## Saccharomyces cerevisiae Oleate-activated transcription factor 1 (OAF1)

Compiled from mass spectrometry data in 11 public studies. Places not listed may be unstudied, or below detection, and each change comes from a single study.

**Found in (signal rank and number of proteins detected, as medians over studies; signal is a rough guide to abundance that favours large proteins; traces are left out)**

- cultured cells | rank 2300 of 3900 (4 studies, 1800 to 3100)

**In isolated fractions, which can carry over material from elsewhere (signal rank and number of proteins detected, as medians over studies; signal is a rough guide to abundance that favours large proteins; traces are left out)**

- cultured cells, chromatin | rank 830 of 4600 (1 study)

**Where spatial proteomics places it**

- nucleus | yeast cells

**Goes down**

- chromatin fraction of alpha-factor G1-arrested Saccharomyces cerevisiae cells; Zeocin vs untreated, in wild-type cells: 1.7× (n=3)

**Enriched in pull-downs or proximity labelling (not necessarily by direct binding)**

- TAP-tag purifications from Saccharomyces cerevisiae cells vs total protein extract of Saccharomyces cerevisiae cells; Lsm1-TAP pull-down vs total extract: 120× (n=3)
- TAP-tag purifications from Saccharomyces cerevisiae cells vs total protein extract of Saccharomyces cerevisiae cells; Lsm7-TAP pull-down vs total extract: 200× (n=3)
- TAP-tag purifications from Saccharomyces cerevisiae cells vs total protein extract of Saccharomyces cerevisiae cells; Pab1-TAP pull-down vs total extract: 35× (n=3)
- TAP-tag purifications from Saccharomyces cerevisiae cells vs total protein extract of Saccharomyces cerevisiae cells; Pat1-TAP pull-down vs total extract: 120× (n=3)

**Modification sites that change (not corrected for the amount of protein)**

- S142 phosphorylation (P39720): Saccharomyces cerevisiae cells grown in synthetic dextrose complete medium; rapamycin for 1 h vs untreated, in npr1 deletion cells: 1.6× higher (n=3)
- S155 phosphorylation (P39720): Saccharomyces cerevisiae cells grown in SD medium; PKA inhibitor vs untreated, in exponential growth: 2.2× lower (n=3)
- S949 phosphorylation (P39720): Saccharomyces cerevisiae cells grown in synthetic dextrose complete medium; rapamycin for 1 h vs untreated, in npr1 deletion cells: 1.7× higher (n=3)
- S949 phosphorylation (P39720): Saccharomyces cerevisiae wild-type cells grown in synthetic dextrose complete medium; nitrogen starvation vs exponential growth, wild type: 1.8× lower (n=6)
- S982 phosphorylation (P39720): Saccharomyces cerevisiae cells grown in synthetic dextrose complete medium; rapamycin for 1 h vs untreated, in npr1 deletion cells: 3.8× higher (n=3)
- S982 phosphorylation (P39720): Saccharomyces cerevisiae wild-type cells grown in synthetic dextrose complete medium; nitrogen starvation vs exponential growth, wild type: 2.9× higher (n=6)